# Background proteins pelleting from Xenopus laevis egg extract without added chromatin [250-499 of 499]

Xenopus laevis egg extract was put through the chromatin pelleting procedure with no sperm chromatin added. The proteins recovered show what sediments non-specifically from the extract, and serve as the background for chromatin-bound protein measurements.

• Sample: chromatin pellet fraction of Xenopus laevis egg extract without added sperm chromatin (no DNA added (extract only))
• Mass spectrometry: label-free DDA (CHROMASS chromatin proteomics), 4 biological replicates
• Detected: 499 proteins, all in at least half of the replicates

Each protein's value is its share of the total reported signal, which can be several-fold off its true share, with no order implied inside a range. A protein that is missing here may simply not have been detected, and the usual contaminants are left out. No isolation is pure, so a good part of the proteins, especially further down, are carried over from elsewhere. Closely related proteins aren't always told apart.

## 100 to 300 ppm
MGC68609 protein (akr1b1); Annexin (anxa1.1.S); Annexin A7 (anxa7); Histone chaperone asf1a-B (asf1ab); Serine/threonine-protein kinase atr (atr); Bromodomain-containing protein 4A (brd4-a); T-complex protein 1 subunit beta (cct2); T-complex protein 1 subunit delta (cct4); T-complex protein 1 subunit theta (cct8); Borealin-2 (cdca9); Claspin (clspn).
CNDP dipeptidase 2 b (cndp2); Casein kinase II subunit alpha (csnk2a1); Cstf-64-prov protein (cstf-64-prov); Catenin beta-1 (ctnnb1); Elongation factor 1-alpha, oocyte form (eef1ao); RNA polymerase II elongation factor ELL2 (ell2); FA complementation group A L homeolog (fanca); Rab GDP dissociation inhibitor (gdi1); general transcription factor IIH subunit 1 L homeolog isoform X1 (gtf2h1.L); General transcription factor IIH subunit 3 (gtf2h3.L); HELLS protein (hells).
Helix-destabilizing protein (hnrnpa1); Heterogeneous nuclear ribonucleoprotein C (hnrnpc); Endoplasmic reticulum chaperone BiP (hspa5); Isocitrate dehydrogenase (idh1); Inner centromere protein A (incenp-a); jupiter microtubule associated homolog 1 (jpt1.L); Kinesin-like protein KIF2C (kif2c); Importin subunit alpha-1 (kpna2); Keratin, type I cytoskeletal 18-B (krt18-b); LOC495267 protein (krt5.2); Fructose-bisphosphate aldolase (LOC100037142).
Proteasome subunit beta (LOC100127332); Centromere protein X (LOC108700977); Uncharacterized protein LOC108701277 isoform X2 (LOC108701277); Uncharacterized protein LOC108708239 (LOC108708239); cullin-associated NEDD8-dissociated protein 1 (LOC108713159); supervillin isoform X9 (LOC108719847); Histone H4 (LOC121402047); LOC398083 protein (LOC398083); Mediator of RNA polymerase II transcription subunit 15 (LOC398566); 60S acidic ribosomal protein P2 (LOC398653); T-complex protein 1 subunit eta (LOC495278).
DNA replication licensing factor mcm2 (mcm2); DNA replication licensing factor mcm4-B (mcm4-b/mcm4-a); DNA replication licensing factor mcm7-B (mcm7-b/mcm7-a); Mediator of RNA polymerase II transcription subunit 20 (med20); Mediator of RNA polymerase II transcription subunit 21 (med21); Mediator of RNA polymerase II transcription subunit 22 (med22); Mediator of RNA polymerase II transcription subunit 4 (med4); Mediator of RNA polymerase II transcription subunit 7-B (med7-b/med7-a); serine/arginine-rich splicing factor 7 L homeolog isoform X4 (MGC78845); Glutathione S-transferase omega (MGC82327); Maternal DNA replication licensing factor mcm3 (mmcm3).
Maternal DNA replication licensing factor mcm6 (mmcm6); crossover junction endonuclease MUS81 isoform X1 (MUS81); MGC83926 protein (nup37); Nuclear pore complex protein Nup50 (nup50.L); Nuclear pore complex protein Nup98-Nup96 (nup98l.L); Origin recognition complex subunit 3 (orc3l); ErbB3-binding protein 1 (pa2g4); Paics-prov protein (paics.1.L); pre-mRNA cleavage complex 2 protein Pcf11 isoform X2 (pcf11.S); Phosphoglycerate mutase (pgam1); Pgm2-prov protein (pgm1).
Pyruvate kinase PKM (pkm); plectin isoform X11 (plec.S); polynucleotide kinase 3-phosphatase isoform X1 (pnkp.S); DNA polymerase alpha catalytic subunit (pola1); DNA-directed RNA polymerase subunit (polr1a); DNA-directed RNA polymerase subunit (polr1h.L); MGC53266 protein (prc1.2.S); Proteasome subunit beta (psmb1); Proteasome subunit beta (psmb7.L); 26S proteasome regulatory subunit 7 (psmc2); 26S proteasome regulatory subunit 6A-A (psmc3-a/psmc3-b).
26S proteasome regulatory subunit 6B (psmc4); proteasome activator subunit 3 L homeolog isoform X4 (psme3); Histone-binding protein RBBP4-B (rbbp4-b); Protein RCC2 homolog (rcc2); Replication factor C subunit 1 (rfc1.L); Rfc5-prov protein (rfc5); Ribonuclease H2 subunit B (rnaseh2b); ribonuclease H2 subunit C (rnaseh2c.L); 60S ribosomal protein L14 (rpl14); Ribosomal protein L15 (rpl15.S); Large ribosomal subunit protein eL18B (rpl18-b/rpl18-a).
60S ribosomal protein L18a (rpl18a); Large ribosomal subunit protein eL22 (rpl22); 60S ribosomal protein L28 (rpl28); 60S ribosomal protein L36a isoform X1 (rpl36a); Small ribosomal subunit protein uS15 (rps13); Rps16 protein (rps16); 40S ribosomal protein S19 (rps19); Small ribosomal subunit protein eS24 (rps24); RECQL4-helicase-like protein (RTS); scaffold attachment factor B2 (safb.L); splicing factor 3B subunit 3 (sf3b3.L).
Small nuclear ribonucleoprotein F (snrpf); Small nuclear ribonucleoprotein G (snrpg); Cohesin subunit SA-1 (stag1); Stress-induced-phosphoprotein 1 (stip1); Small ubiquitin-related modifier 1-A (sumo1-a); DNA topoisomerase (top3a.L); DNA topoisomerase 2-binding protein 1-A (topbp1-A/topbp1-B); Nucleoprotein TPR (tpr); transcription termination factor, RNA polymerase II S homeolog isoform X1 (ttf2.S); Tubulin alpha chain (tuba1c.S); E1 ubiquitin-activating enzyme (uba1a).
Nucleolar transcription factor 1-A (ubtf-a); Ubiquitin carboxyl-terminal hydrolase (uchl1.L); WD repeat-containing protein 1-A (wdr1-a); protein Wiz isoform X4 (wiz.L); Heterochromatin protein 1 gamma (XHp1-gamma); 14-3-3 protein theta (ywhaq.L); zinc finger protein 318 isoform X2 (znf318.S).

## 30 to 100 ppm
activity-dependent neuroprotector homeobox protein (adnp.S); aflatoxin B1 aldehyde reductase member 2 (akr7a2); Fructose-bisphosphate aldolase (aldoc); MGC85124 protein (alox12b); Acidic leucine-rich nuclear phosphoprotein 32 family member B (anp32b); Arginine and glutamate-rich protein 1 (arglu1); ATPase family AAA domain-containing protein 2 isoform X2 (atad2.L); ATPase family, AAA domain containing 2B L homeolog isoform X3 (atad2b); activating transcription factor 7-interacting protein 1 (atf7ip.L); Bifunctional purine biosynthesis protein ATIC (atic); ATP synthase subunit beta (atp5b).
DNA helicase (atrx.L); Aurora kinase B-A (aurkb-a); tyrosine-protein kinase BAZ1B (baz1b.L); Bleomycin hydrolase (blmh); F-actin-capping protein subunit beta (capzb); Cyclin-H (ccnh-A); T-complex protein 1 subunit zeta (cct6a.L); Cyclin-dependent kinase 7 (cdk7); Cetn2-prov protein (cetn1); Coronin (coro1c.S); drebrin isoform X7 (dbn1).
DnaJ heat shock protein family (Hsp40) member A2 L homeolog (dnaja2); MGC115518 protein (ell); FA complementation group D2 L homeolog isoform X1 (fancd2.L); FA complementation group G S homeolog (fancg); FA complementation group M L homeolog (fancm); Fascin (fscn); far upstream element binding protein 1 S homeolog isoform X3 (fubp1); Glucose-6-phosphate isomerase (gpi); Histone deacetylase (hdac2.L); Glutathione s-transferase (hpgds); Hsc70 protein (hspa1l).
Karyopherin beta 3 protein (kap); Importin subunit alpha (kpna1.S); Lmnb1-prov protein (lmnb1); DNA (cytosine-5)-methyltransferase (LOC100036795); DNA-directed RNA polymerase I subunit RPA34 isoform X3 (LOC108698516); Annexin (LOC398472); LOC398563 protein (LOC398563); Mediator of RNA polymerase II transcription subunit 1 (LOC443618); U7 snRNA-associated Sm-like protein LSm10 (lsm10.L); Mediator of RNA polymerase II transcription subunit 16 (med16); Mediator of RNA polymerase II transcription subunit 17 (med17).
Mediator of RNA polymerase II transcription subunit 23 (med23); Mediator of RNA polymerase II transcription subunit 25 (med25.L); Mediator of RNA polymerase II transcription subunit 6 (med6.L); Mediator of RNA polymerase II transcription subunit 8-B (med8-b/med8-a); 26S proteasome non-ATPase regulatory subunit 1 (MGC114631); MGC68448 protein (MGC68448); MGC82267 protein (MGC82267); Uncharacterized protein LOC414454 isoform X3 (MGC83104); Macrophage migration inhibitory factor (mif); DNA mismatch repair protein MutL-homolog 1 (mlh1); Double-strand break repair protein MRE11 (mre11).
Mdm2-binding protein (mtbp); Nuclear cap-binding protein subunit 1-A (ncbp1-a); H/ACA ribonucleoprotein complex subunit 2-like protein (nhp2); Pinin (np-a); nuclear pore complex protein Nup133 (nup133.L); Nuclear pore complex protein Nup85 (nup85); 54 kD nuclear RNA-binding protein (p54nrb); Chromatin assembly factor 1 (p60); Protein deglycase (park7); DNA polymerase epsilon catalytic subunit (pole.L); CHRAC17 protein (pole3).
DNA-directed RNA polymerase I subunit RPA49 (polr1e); DNA-directed RNA polymerases I, II, and III subunit RPABC3 (polr2h); Ppm1g-prov protein (ppm1g); DNA primase (prim1); DNA primase large subunit (prim2.S); Proteasome subunit beta (psmb2); MGC114813 protein (psmc6); 26S proteasome non-ATPase regulatory subunit 11 (psmd11.L); DNA repair protein RAD50.L (rad50.L); Rae1 protein homolog (Rae1/Gle2); ranBP2-like and GRIP domain-containing protein 3 isoform X2 (ranbp2.L).
RNA binding motif protein 39 L homeolog isoform X4 (rbm39); ATP-dependent DNA helicase (recql); Ribonuclease (rnaseh2a); mRNA cap guanine-N(7) methyltransferase (rnmt); Replication protein A subunit (rpa1.S); MGC85232 protein (rpl24); Large ribosomal subunit protein uL15 (rpl27a); 40S ribosomal protein S14 (rps14); 40S ribosomal protein S25 (rps25); 40S ribosomal protein S28 (rps28p9); Small ribosomal subunit protein eS7 (rps7).
SUMO-activating enzyme subunit 1 (sae1); splicing factor, proline- and glutamine-rich isoform X1 (sfpq.S); paired amphipathic helix protein Sin3a (sin3a.L); Apoptosis regulatory protein Siva (siva1); SMC5-SMC6 complex localization factor protein 2-like (slf2.L); ISWI protein (smarca5); SWI/SNF-related matrix-associated actin-dependent regulator of chromatin subfamily E member 1 isoform X2 (smarce1.S); Structural maintenance of chromosomes protein 3 (smc3); structural maintenance of chromosomes flexible hinge domain-containing protein 1 (smchd1.L); Survival motor neuron (smn2); LOC100037199 protein (sri).
serine/arginine-rich splicing factor 5 (srsf5.L); Lupus La protein homolog B (ssb-b); Transgelin (tagln2.L); Tdp1-prov protein (tdp1); DNA topoisomerase I (top1.2); p53-binding protein 1 (tp53bp1); TP53-binding protein 1 isoform X2 (tp53bp1.L); Targeting protein for Xklp2-A (tpx2-a); Splicing factor U2AF subunit (u2af2); Ubiquitin-conjugating enzyme E2 D2 (ube2d2); serine/threonine-protein kinase VRK1 (vrk1.L).
Vitellogenin B1 (vtgb1); X-ray repair complementing defective repair in Chinese hamster cells 1 L homeolog (xrcc1); X-ray repair cross-complementing protein 5 (xrcc5.L); LOC398357 protein (xrcc6); protein timeless homolog isoform X2 (XTim1).

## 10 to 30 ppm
ATPase family AAA domain-containing protein 5 isoform X2 (atad5.L); bromodomain adjacent to zinc finger domain protein 1A isoform X2 (baz1a.L); MGC82947 protein (bola2); Centromere protein S (cenps); DNA damage-binding protein 1 (ddb1); histone-lysine N-methyltransferase EHMT2 isoform X2 (ehmt2.L); DNA ligase (LOC398275); RNA helicase (LOC444845); DNA replication licensing factor mcm5-A (mcm5-a/mcm5-b); Mediator of RNA polymerase II transcription subunit 24 (med24); GDP-mannose 4,6-dehydratase (MGC82624).
Mta2 protein (Mta2); Serine/threonine-protein kinase PLK (plk1.L); Regulator of telomere elongation helicase 1 (rtel1.L); MGC64421 protein (serpinb6); Serine hydroxymethyltransferase (shmt1); transcription intermediary factor 1-beta isoform X2 (trim28.S); DNA repair protein XRCC1 (xrcc1.S).